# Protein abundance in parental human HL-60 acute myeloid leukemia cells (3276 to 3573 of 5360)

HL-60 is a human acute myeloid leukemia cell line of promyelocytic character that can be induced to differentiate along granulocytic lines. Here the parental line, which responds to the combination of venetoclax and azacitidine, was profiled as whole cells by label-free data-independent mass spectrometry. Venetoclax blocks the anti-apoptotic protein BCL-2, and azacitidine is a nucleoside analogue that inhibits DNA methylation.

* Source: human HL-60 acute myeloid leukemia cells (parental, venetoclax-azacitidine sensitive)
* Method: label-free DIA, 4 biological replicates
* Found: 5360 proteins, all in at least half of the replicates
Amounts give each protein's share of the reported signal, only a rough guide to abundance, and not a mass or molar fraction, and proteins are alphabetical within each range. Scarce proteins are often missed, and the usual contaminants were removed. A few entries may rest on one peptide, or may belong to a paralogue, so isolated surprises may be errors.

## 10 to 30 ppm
symbol,protein_id,name
ABCD1,P33897,ATP-binding cassette sub-family D member 1
ACP2,P11117,Lysosomal acid phosphatase
AGPAT1,Q99943,1-acyl-sn-glycerol-3-phosphate acyltransferase alpha
AHCYL1,O43865,S-adenosylhomocysteine hydrolase-like protein 1
ALKBH3,Q96Q83,Alpha-ketoglutarate-dependent dioxygenase alkB homolog 3
ARFIP2,P53365,Arfaptin-2
ARHGAP45,Q92619,Rho GTPase-activating protein 45
ARID4A,P29374,AT-rich interactive domain-containing protein 4A
ARMCX3,Q9UH62,Armadillo repeat-containing X-linked protein 3
ASDURF,L0R819,ASNSD1 upstream open reading frame protein
ASH2L,Q9UBL3,Set1/Ash2 histone methyltransferase complex subunit ASH2
ATXN3,P54252,Ataxin-3
BAD,Q92934,Bcl2-associated agonist of cell death
C5orf34,Q96MH7,Uncharacterized protein C5orf34
CASP2,P42575,Caspase-2
CDC26,Q8NHZ8,Anaphase-promoting complex subunit CDC26
CDK12,Q9NYV4,Cyclin-dependent kinase 12
CHCHD1,Q96BP2,Small ribosomal subunit protein mS37
CHST11,Q9NPF2,Carbohydrate sulfotransferase 11
CLEC5A,Q9NY25,C-type lectin domain family 5 member A
CLINT1,Q14677,Clathrin interactor 1
CMAS,Q8NFW8,N-acylneuraminate cytidylyltransferase
CYBC1,Q9BQA9,Cytochrome b-245 chaperone 1
DCAF11,Q8TEB1,DDB1- and CUL4-associated factor 11
DDX31,Q9H8H2,ATP-dependent DNA helicase DDX31
DDX47,Q9H0S4,Probable ATP-dependent RNA helicase DDX47
DSN1,Q9H410,Kinetochore-associated protein DSN1 homolog
DYRK1A,Q13627,Dual specificity tyrosine-phosphorylation-regulated kinase 1A
EDEM3,Q9BZQ6,ER degradation-enhancing alpha-mannosidase-like protein 3
EMC1,Q8N766,ER membrane protein complex subunit 1
ERAL1,O75616,"GTPase Era, mitochondrial"
ETNK1,Q9HBU6,Ethanolamine kinase 1
EXD2,Q9NVH0,Exonuclease 3'-5' domain-containing protein 2
FADS1,O60427,Acyl-CoA (8-3)-desaturase
FASTKD2,Q9NYY8,"FAST kinase domain-containing protein 2, mitochondrial"
FCF1,Q9Y324,rRNA-processing protein FCF1 homolog
FRA10AC1,Q70Z53,Protein FRA10AC1
FTSJ1,Q9UET6,tRNA (cytidine(32)/guanosine(34)-2'-O)-methyltransferase
FUNDC2,Q9BWH2,FUN14 domain-containing protein 2
GFM1,Q96RP9,"Elongation factor G, mitochondrial"
GINS4,Q9BRT9,DNA replication complex GINS protein SLD5
GOSR1,O95249,Golgi SNAP receptor complex member 1
GPATCH4,Q5T3I0,G patch domain-containing protein 4
GSDMD,P57764,Gasdermin-D
GTF2H4,Q92759,General transcription factor IIH subunit 4
HMGCL,P35914,"Hydroxymethylglutaryl-CoA lyase, mitochondrial"
HOXD13,P35453,Homeobox protein Hox-D13
HPS3,Q969F9,BLOC-2 complex member HPS3
HTT,P42858,Huntingtin
ING5,Q8WYH8,Inhibitor of growth protein 5
INTS6,Q9UL03,Integrator complex subunit 6
ITM2A,O43736,Integral membrane protein 2A
LONP2,Q86WA8,"Lon protease homolog 2, peroxisomal"
LYRM7,Q5U5X0,Complex III assembly factor LYRM7
MAD1L1,Q9Y6D9,Mitotic spindle assembly checkpoint protein MAD1
MECR,Q9BV79,"Enoyl-[acyl-carrier-protein] reductase, mitochondrial"
METTL2A,Q96IZ6,tRNA N(3)-cytidine methyltransferase METTL2A
MGAT1,P26572,"Alpha-1,3-mannosyl-glycoprotein 2-beta-N-acetylglucosaminyltransferase"
Mgu,P10746,Uroporphyrinogen-III synthase
MLLT1,Q03111,Protein ENL
MRPL32,Q9BYC8,Large ribosomal subunit protein bL32m
MRPL33,O75394,Large ribosomal subunit protein bL33m
MTMR6,Q9Y217,"Phosphatidylinositol-3,5-bisphosphate 3-phosphatase MTMR6"
NAGPA,Q9UK23,N-acetylglucosamine-1-phosphodiester alpha-N-acetylglucosaminidase
NCAPH2,Q6IBW4,Condensin-2 complex subunit H2
NCEH1,Q6PIU2,Neutral cholesterol ester hydrolase 1
NDE1,Q9NXR1,Nuclear distribution protein nudE homolog 1
NDRG1,Q92597,Protein NDRG1
NIP7,Q9Y221,60S ribosome subunit biogenesis protein NIP7 homolog
NME3,Q13232,Nucleoside diphosphate kinase 3
NPC1,O15118,NPC intracellular cholesterol transporter 1
NSUN2,Q08J23,RNA cytosine C(5)-methyltransferase NSUN2
NUDT15,Q9NV35,Nucleotide triphosphate diphosphatase NUDT15
NUDT4,Q9NZJ9,Diphosphoinositol polyphosphate phosphohydrolase 2
OBI1,Q5W0B1,ORC ubiquitin ligase 1
OXNAD1,Q96HP4,Oxidoreductase NAD-binding domain-containing protein 1
PBXIP1,Q96AQ6,Pre-B-cell leukemia transcription factor-interacting protein 1
PDE4DIP,Q5VU43,Myomegalin
PIAS1,O75925,E3 SUMO-protein ligase PIAS1
PLD3,Q8IV08,5'-3' exonuclease PLD3
POP7,O75817,Ribonuclease P protein subunit p20
PPFIBP2,Q8ND30,Liprin-beta-2
PPP2R5E,Q16537,Serine/threonine-protein phosphatase 2A 56 kDa regulatory subunit epsilon isoform
PPWD1,Q96BP3,Peptidylprolyl isomerase domain and WD repeat-containing protein 1
PRKD2,Q9BZL6,Serine/threonine-protein kinase D2
PTEN,P60484,"Phosphatidylinositol 3,4,5-trisphosphate 3-phosphatase and dual-specificity protein phosphatase PTEN"
QTRT2,Q9H974,Queuine tRNA-ribosyltransferase accessory subunit 2
RALB,P11234,Ras-related protein Ral-B
RASA1,P20936,Ras GTPase-activating protein 1
RCN1,Q15293,Reticulocalbin-1
REXO2,Q9Y3B8,"Oligoribonuclease, mitochondrial"
RMI2,Q96E14,RecQ-mediated genome instability protein 2
RSL24D1,Q9UHA3,Probable ribosome biogenesis protein RLP24
SETDB1,Q15047,Histone-lysine N-methyltransferase SETDB1
SINHCAF,Q9NP50,SIN3-HDAC complex-associated factor
SLC25A11,Q02978,Mitochondrial 2-oxoglutarate/malate carrier protein
SLC39A11,Q8N1S5,Zinc transporter ZIP11
SLC43A1,O75387,Large neutral amino acids transporter small subunit 3
SREBF2,Q12772,Sterol regulatory element-binding protein 2
ST3GAL4,Q11206,"CMP-N-acetylneuraminate-beta-galactosamide-alpha-2,3-sialyltransferase 4"
STAM2,O75886,Signal transducing adapter molecule 2
STARD3NL,O95772,STARD3 N-terminal-like protein
SUPT7L,O94864,STAGA complex 65 subunit gamma
TBPL1,P62380,TATA box-binding protein-like 1
TDP1,Q9NUW8,Tyrosyl-DNA phosphodiesterase 1
TMEM192,Q8IY95,Transmembrane protein 192
TMEM259,Q4ZIN3,Membralin
TRAPPC11,Q7Z392,Trafficking protein particle complex subunit 11
TRAPPC12,Q8WVT3,Trafficking protein particle complex subunit 12
TXN2,Q99757,"Thioredoxin, mitochondrial"
UBA7,P41226,Ubiquitin-like modifier-activating enzyme 7
UBE2G1,P62253,Ubiquitin-conjugating enzyme E2 G1
UFSP2,Q9NUQ7,Ufm1-specific protease 2
UNK,Q9C0B0,RING finger protein unkempt homolog
URM1,Q9BTM9,Ubiquitin-related modifier 1
UXS1,Q8NBZ7,UDP-glucuronic acid decarboxylase 1
VPS39,Q96JC1,Vam6/Vps39-like protein
WARS2,Q9UGM6,"Tryptophan--tRNA ligase, mitochondrial"
WDFY1,Q8IWB7,WD repeat and FYVE domain-containing protein 1
YIPF5,Q969M3,Protein YIPF5
YY1,P25490,Transcriptional repressor protein YY1
ZCCHC8,Q6NZY4,Zinc finger CCHC domain-containing protein 8

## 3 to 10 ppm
gene_name,accession,name
ABCD3,P28288,ATP-binding cassette sub-family D member 3
ABHD16A,O95870,Phosphatidylserine lipase ABHD16A
ACSL1,P33121,Long-chain-fatty-acid--CoA ligase 1
ADCY4,Q8NFM4,Adenylate cyclase type 4
ANKS1A,Q92625,Ankyrin repeat and SAM domain-containing protein 1A
AP1S2,P56377,AP-1 complex subunit sigma-2
ARLN,Q8WVX3,Sarcoplasmic/endoplasmic reticulum calcium ATPase regulator ARLN
ATP6V1F,Q16864,V-type proton ATPase subunit F
ATR,Q13535,Serine/threonine-protein kinase ATR
BCKDHB,P21953,"2-oxoisovalerate dehydrogenase subunit beta, mitochondrial"
BCKDK,O14874,Branched-chain alpha-ketoacid dehydrogenase kinase
BLOC1S1,P78537,Biogenesis of lysosome-related organelles complex 1 subunit 1
BMP2K,Q9NSY1,BMP-2-inducible protein kinase
BOC,Q9BWV1,Brother of CDO
BORCS7,Q96B45,BLOC-1-related complex subunit 7
BRD7,Q9NPI1,Bromodomain-containing protein 7
C5orf22,Q49AR2,UPF0489 protein C5orf22
CAMKK2,Q96RR4,Calcium/calmodulin-dependent protein kinase kinase 2
CASP3,P42574,Caspase-3
CBR3,O75828,Carbonyl reductase [NADPH] 3
CCAR2,Q8N163,Cell cycle and apoptosis regulator protein 2
CCDC117,Q8IWD4,Coiled-coil domain-containing protein 117
CCNB1,P14635,G2/mitotic-specific cyclin-B1
CDC16,Q13042,Cell division cycle protein 16 homolog
CDT1,Q9H211,DNA replication factor Cdt1
CEBPB,P17676,CCAAT/enhancer-binding protein beta
CHMP6,Q96FZ7,Charged multivesicular body protein 6
CHPF2,Q9P2E5,Chondroitin sulfate glucuronyltransferase
CIP2A,Q8TCG1,Protein CIP2A
CLIP1,P30622,CAP-Gly domain-containing linker protein 1
CLTB,P09497,Clathrin light chain B
CNOT8,Q9UFF9,CCR4-NOT transcription complex subunit 8
COG3,Q96JB2,Conserved oligomeric Golgi complex subunit 3
CTDP1,Q9Y5B0,RNA polymerase II subunit A C-terminal domain phosphatase
CTSW,P56202,Cathepsin W
DGCR8,Q8WYQ5,Microprocessor complex subunit DGCR8
DGKA,P23743,Diacylglycerol kinase alpha
DNMT1,P26358,DNA (cytosine-5)-methyltransferase 1
DSCC1,Q9BVC3,Sister chromatid cohesion protein DCC1
DTYMK,P23919,Thymidylate kinase
EIF4E2,O60573,Eukaryotic translation initiation factor 4E type 2
EP400,Q96L91,E1A-binding protein p400
FAM120A,Q9NZB2,Constitutive coactivator of PPAR-gamma-like protein 1
FARS2,O95363,"Phenylalanine--tRNA ligase, mitochondrial"
FBXW9,Q5XUX1,F-box/WD repeat-containing protein 9
FLAD1,Q8NFF5,FAD synthase
FLOT1,O75955,Flotillin-1
FOXK2,Q01167,Forkhead box protein K2
GATA2,P23769,Endothelial transcription factor GATA-2
GCHFR,P30047,GTP cyclohydrolase 1 feedback regulatory protein
GINS1,Q14691,DNA replication complex GINS protein PSF1
GNA15,P30679,Guanine nucleotide-binding protein subunit alpha-15
GOLT1B,Q9Y3E0,Vesicle transport protein GOT1B
GRK6,P43250,G protein-coupled receptor kinase 6
GSPT2,Q8IYD1,Eukaryotic peptide chain release factor GTP-binding subunit ERF3B
GTF2A1,P52655,Transcription initiation factor IIA subunit 1
GTF3A,Q92664,Transcription factor IIIA
HAUS1,Q96CS2,HAUS augmin-like complex subunit 1
HAUS4,Q9H6D7,HAUS augmin-like complex subunit 4
HDDC3,Q8N4P3,"Guanosine-3',5'-bis(diphosphate) 3'-pyrophosphohydrolase MESH1"
HM13,Q8TCT9,Signal peptide peptidase
HMGN4,O00479,High mobility group nucleosome-binding domain-containing protein 4
HMOX2,P30519,Heme oxygenase 2
HSCB,Q8IWL3,Iron-sulfur cluster co-chaperone protein HscB
ILK,Q13418,Scaffold protein ILK
INTS4,Q96HW7,Integrator complex subunit 4
IRAK4,Q9NWZ3,Interleukin-1 receptor-associated kinase 4
ITPA,Q9BY32,Inosine triphosphate pyrophosphatase
JAGN1,Q8N5M9,Protein jagunal homolog 1
KLF16,Q9BXK1,Krueppel-like factor 16
LIMS1,P48059,LIM and senescent cell antigen-like-containing domain protein 1
MBLAC2,Q68D91,Acyl-coenzyme A thioesterase MBLAC2
MCM3AP,O60318,Germinal-center associated nuclear protein
MEA1,Q16626,Male-enhanced antigen 1
MECP2,P51608,Methyl-CpG-binding protein 2
MED27,Q6P2C8,Mediator of RNA polymerase II transcription subunit 27
MED29,Q9NX70,Mediator of RNA polymerase II transcription subunit 29
MGST3,O14880,"Glutathione S-transferase 3, mitochondrial"
MIF4GD,A9UHW6,MIF4G domain-containing protein
MMACHC,Q9Y4U1,Cyanocobalamin reductase / alkylcobalamin dealkylase
MMGT1,Q8N4V1,ER membrane protein complex subunit 5
MOV10,Q9HCE1,Helicase MOV-10
MPI,P34949,Mannose-6-phosphate isomerase
MROH2B,Q7Z745,Maestro heat-like repeat-containing protein family member 2B
MRPL20,Q9BYC9,Large ribosomal subunit protein bL20m
MRPL30,Q8TCC3,Large ribosomal subunit protein uL30m
MVK,Q03426,Mevalonate kinase
MZT1,Q08AG7,Mitotic-spindle organizing protein 1
N4BP1,O75113,NEDD4-binding protein 1
NABP1/NABP2,Q96AH0,SOSS complex subunit B2
NCOA4,Q13772,Nuclear receptor coactivator 4
NEPRO,Q6NW34,Nucleolus and neural progenitor protein
NKAPD1,Q6ZUT1,Uncharacterized protein NKAPD1
NME7,Q9Y5B8,Nucleoside diphosphate kinase homolog 7
NOP2,P46087,28S rRNA (cytosine(4447)-C(5))-methyltransferase
NSUN5,Q96P11,28S rRNA (cytosine-C(5))-methyltransferase
NUP155,O75694,Nuclear pore complex protein Nup155
OGFOD3,Q6PK18,2-oxoglutarate and iron-dependent oxygenase domain-containing protein 3
ORC3,Q9UBD5,Origin recognition complex subunit 3
PARG,Q86W56,Poly(ADP-ribose) glycohydrolase
PARVG,Q9HBI0,Gamma-parvin
PBX2,P40425,Pre-B-cell leukemia transcription factor 2
PDCL,Q13371,Phosducin-like protein
PDE6B,P35913,"Rod cGMP-specific 3',5'-cyclic phosphodiesterase subunit beta"
PITPNM1,O00562,Membrane-associated phosphatidylinositol transfer protein 1
PNISR,Q8TF01,Arginine/serine-rich protein PNISR
PODXL,O00592,Podocalyxin
POGLUT3,Q7Z4H8,Protein O-glucosyltransferase 3
POLE2,P56282,DNA polymerase epsilon subunit 2
POLG,P54098,DNA polymerase subunit gamma-1
POLR1C,O15160,DNA-directed RNA polymerases I and III subunit RPAC1
PRPF39,Q86UA1,Pre-mRNA-processing factor 39
PSD4,Q8NDX1,PH and SEC7 domain-containing protein 4
PSMG4,Q5JS54,Proteasome assembly chaperone 4
QARS1,P47897,Glutamine--tRNA ligase
RAB7B,Q96AH8,Ras-related protein Rab-7b
RABAC1,Q9UI14,Prenylated Rab acceptor protein 1
RABL2A/RABL2B,Q9UBK7,Rab-like protein 2A
RAC3,P60763,Ras-related C3 botulinum toxin substrate 3
RBM24/RBM38,Q9BX46,RNA-binding protein 24
RBMS1,P29558,"RNA-binding motif, single-stranded-interacting protein 1"
RET,P07949,Proto-oncogene tyrosine-protein kinase receptor Ret
RFTN1,Q14699,Raftlin
RGS14,O43566,Regulator of G-protein signaling 14
RING1,Q06587,E3 ubiquitin-protein ligase RING1
RMDN1,Q96DB5,Regulator of microtubule dynamics protein 1
RMND1,Q9NWS8,Required for meiotic nuclear division protein 1 homolog
RNF185,Q96GF1,E3 ubiquitin-protein ligase RNF185
RNF24,Q9Y225,RING finger protein 24
RNF5,Q99942,E3 ubiquitin-protein ligase RNF5
RPS27L,Q71UM5,Ribosomal protein eS27-like
RPS6KB2,Q9UBS0,Ribosomal protein S6 kinase beta-2
RSRC1,Q96IZ7,Serine/Arginine-related protein 53
RWDD1,Q9H446,RWD domain-containing protein 1
SAFB,Q15424,Scaffold attachment factor B1
SCAF8,Q9UPN6,SR-related and CTD-associated factor 8
SDF2,Q99470,Stromal cell-derived factor 2
SEC23IP,Q9Y6Y8,SEC23-interacting protein
SENP1,Q9P0U3,Sentrin-specific protease 1
SERINC3,Q13530,Serine incorporator 3
SETD7,Q8WTS6,Histone-lysine N-methyltransferase SETD7
SFXN3,Q9BWM7,Sideroflexin-3
SLC30A9,Q6PML9,"Proton-coupled zinc antiporter SLC30A9, mitochondrial"
SLC35E1,Q96K37,Solute carrier family 35 member E1
SLC7A6OS,Q96CW6,Probable RNA polymerase II nuclear localization protein SLC7A6OS
SNX9,Q9Y5X1,Sorting nexin-9
SRCAP,Q6ZRS2,Helicase SRCAP
SRXN1,Q9BYN0,Sulfiredoxin-1
STK17B,O94768,Serine/threonine-protein kinase 17B
STK38,Q15208,Serine/threonine-protein kinase 38
SUN2,Q9UH99,SUN domain-containing protein 2
SYK,P43405,Tyrosine-protein kinase SYK
TASOR,Q9UK61,Protein TASOR
TBC1D24,Q9ULP9,TBC1 domain family member 24
THAP4,Q8WY91,Peroxynitrite isomerase THAP4
TIAL1,Q01085,Nucleolysin TIAR
TMED8,Q6PL24,Protein TMED8
TMEM223,A0PJW6,Transmembrane protein 223
TMEM50A,O95807,Transmembrane protein 50A
TRIM4,Q9C037,E3 ubiquitin-protein ligase TRIM4
TRMT11,Q7Z4G4,tRNA (guanine(10)-N(2))-methyltransferase TRMT11
TTF2,Q9UNY4,Transcription termination factor 2
TTI2,Q6NXR4,TELO2-interacting protein 2
UBE2A,P49459,Ubiquitin-conjugating enzyme E2 A
UBE2R2,Q712K3,Ubiquitin-conjugating enzyme E2 R2
UBXN6,Q9BZV1,UBX domain-containing protein 6
UGP2,Q16851,UTP--glucose-1-phosphate uridylyltransferase
USP25,Q9UHP3,Ubiquitin carboxyl-terminal hydrolase 25
VIRMA,Q69YN4,Protein virilizer homolog
ZBED4,O75132,Zinc finger BED domain-containing protein 4
ZBTB8OS,Q8IWT0,Protein archease
ZKSCAN8,Q15776,Zinc finger protein with KRAB and SCAN domains 8
ZMIZ1,Q9ULJ6,Zinc finger MIZ domain-containing protein 1
ZNF330,Q9Y3S2,Zinc finger protein 330
ZNF511,Q8NB15,Zinc finger protein 511
ZNF687,Q8N1G0,Zinc finger protein 687